**Equus caballus Pleckstrin homology like domain family B member 1 (PHLDB1)**

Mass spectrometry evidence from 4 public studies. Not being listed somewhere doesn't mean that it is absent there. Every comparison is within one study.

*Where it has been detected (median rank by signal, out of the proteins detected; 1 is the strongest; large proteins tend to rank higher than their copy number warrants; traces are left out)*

• articular cartilage	no. 1100 of 3000 (1 study)
• right ventricle	no. 2100 of 4600 (1 study)
• right atrium	no. 2200 of 4800 (1 study)
• left ventricle	no. 2100 of 4500 (1 study)
• left atrium	no. 2200 of 4500 (1 study)
• common digital extensor tendon	no. 2100 of 3800 (1 study)
• myofibroblasts	no. 2000 of 3200 (1 study)
• superficial digital flexor tendon	no. 2400 of 4600 (1 study)
• deep digital flexor tendon	no. 2300 of 3900 (1 study)